**SCO0592, FAD-binding PCMH-type domain-containing protein, Streptomyces coelicolor**

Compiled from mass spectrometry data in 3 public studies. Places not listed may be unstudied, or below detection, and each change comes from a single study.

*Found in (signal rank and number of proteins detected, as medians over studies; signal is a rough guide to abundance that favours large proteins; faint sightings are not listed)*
• cultured cells [rank 690 of 2000 (3 studies, 500 to 1000)]

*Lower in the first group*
• Streptomyces coelicolor colonies grown on SFM agar; strain 2H1A vs wild type: 2-fold (n=3)
• Streptomyces coelicolor colonies grown on SFM agar; strain 2H1I vs wild type: 13-fold (n=3)
• Streptomyces coelicolor colonies grown on SFM agar; strain 8H1B vs wild type: 1.7-fold (n=3)
• Streptomyces coelicolor colonies grown on SFM agar; strain 9H1A vs wild type: 10-fold (n=3)
• Streptomyces coelicolor colonies grown on SFM agar; strain 9H1B vs wild type: 1.6-fold (n=3)